# ubiC, Chorismate pyruvate-lyase in Escherichia coli [P26602]

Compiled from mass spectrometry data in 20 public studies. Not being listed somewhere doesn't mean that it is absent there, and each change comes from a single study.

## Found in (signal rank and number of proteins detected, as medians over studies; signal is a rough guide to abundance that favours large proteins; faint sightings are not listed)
* biofilm | #1400 of 2500 (1 study)
* cultured cells | #1400 of 2200 (13 studies, middle half 1100 to 1500)
* cultured cells (Escherichia coli with Escherichia virus T7) | #1500 of 2700 (1 study)

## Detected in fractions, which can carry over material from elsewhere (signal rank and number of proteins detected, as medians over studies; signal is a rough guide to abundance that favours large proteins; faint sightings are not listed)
* cultured cells, protein aggregates | #620 of 2400 (1 study)

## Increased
* aerobic vs anaerobic growth, wild type [uropathogenic Escherichia coli CFT073 cells grown in MOPS glucose minimal medium]: 1.6x (n=3)
* aerobic vs anaerobic growth, wild type [Escherichia coli K-12 MG1655 cells grown in MOPS glucose minimal medium]: 2.3x (n=3)
* 90 min outgrowth vs stationary phase (0 min) [Escherichia coli K-12 cells growing in LB]: 3.7x (n=2)
* tolC ybjP double deletion vs wild type, exponential phase [Escherichia coli BW25113 cells grown in Mueller Hinton broth, exponential phase]: 1.5x (n=3)
* tolC ybjP double deletion vs wild type, stationary phase [Escherichia coli BW25113 cells grown in Mueller Hinton broth, stationary phase]: 1.6x (n=3)

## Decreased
* editing-deficient IleRS vs wild-type IleRS, both with clpB deletion and norvaline added [Escherichia coli K-12 cells]: 1.6x (n=4)
* valine added vs no addition, editing-deficient IleRS with clpB deletion [Escherichia coli K-12 cells]: 1.6x (n=4)
* norvaline added vs no addition, editing-deficient IleRS with clpB deletion [Escherichia coli K-12 cells]: 1.8x (n=4)
* norvaline added vs no addition, editing-deficient IleRS [Escherichia coli K-12 cells]: 1.7x (n=4)
* carbon starvation (4 h in M9 salts without carbon) vs exponential growth in LB [Escherichia coli K-12 cultures grown in LB]: quantified only in exponential (n=2)
* miaA deletion vs wild type [extraintestinal pathogenic Escherichia coli strain UTI89 grown in LB to mid-log phase]: 2x (n=3)

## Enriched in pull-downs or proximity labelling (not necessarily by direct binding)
* Cysto-33 probe pull-down vs DMSO control [Escherichia coli M6 mutant cells]: quantified only in Probe (n=4)